FAM114A2 Family with sequence similarity 114 member A2 in Oryctolagus cuniculus [A0A5F9C8H7]

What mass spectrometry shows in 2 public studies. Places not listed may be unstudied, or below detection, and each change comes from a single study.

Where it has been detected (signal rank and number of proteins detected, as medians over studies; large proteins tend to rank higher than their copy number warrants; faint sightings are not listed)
  heart left ventricle  rank 1200 of 4300 (1 study)

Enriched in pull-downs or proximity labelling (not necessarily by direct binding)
  Atp5 presequence-DHFR pull-down vs DHFR alone [anti-DHFR immunoprecipitates from rabbit reticulocyte lysate containing in vitro synthesized DHFR]: quantified only in Atp5-DHFR (n=3)
  Oxa1 presequence-DHFR pull-down vs DHFR alone [anti-DHFR immunoprecipitates from rabbit reticulocyte lysate containing in vitro synthesized DHFR]: quantified only in Oxa1-DHFR (n=3)
  Su9 presequence-DHFR pull-down vs DHFR alone [anti-DHFR immunoprecipitates from rabbit reticulocyte lysate containing in vitro synthesized DHFR]: quantified only in Su9-DHFR (n=3)